At3g09890, (thale cress) hypothetical protein in Arabidopsis thaliana

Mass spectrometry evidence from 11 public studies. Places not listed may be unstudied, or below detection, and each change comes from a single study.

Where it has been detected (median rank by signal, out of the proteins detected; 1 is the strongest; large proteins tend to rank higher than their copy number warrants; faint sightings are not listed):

- mature pollen  rank 930 of 3700 (1 study)
- cell suspension culture  rank 1600 of 4800 (1 study)
- whole plant  rank 3000 of 7700 (2 studies, 2800 to 3300)
- cultured cells  rank 2300 of 3500 (3 studies, 1200 to 3900)
- seedling  rank 3400 of 6100 (3 studies, 2700 to 4600)

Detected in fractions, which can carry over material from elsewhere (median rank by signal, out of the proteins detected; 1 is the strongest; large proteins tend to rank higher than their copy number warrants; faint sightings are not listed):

- cell suspension culture, soluble fraction  rank 1300 of 6000 (1 study)

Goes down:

- Arabidopsis thaliana Col-0 plants; nitrogen starvation vs control with nitrogen: 2.3-fold (n=4)
- Arabidopsis thaliana plants; nitrogen starvation vs control with nitrogen, in atg7 knockout: 1.5-fold (n=4)